# T-complex protein 1 subunit alpha (MGAL_10B085441), Mytilus galloprovincialis

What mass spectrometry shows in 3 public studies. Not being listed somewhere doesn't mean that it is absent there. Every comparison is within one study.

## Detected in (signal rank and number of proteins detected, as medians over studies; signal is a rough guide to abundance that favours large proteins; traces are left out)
* oocytes: no. 180 of 2700 (1 study)
* gill: no. 220 of 3600 (1 study)
* hemocytes: no. 150 of 1100 (1 study)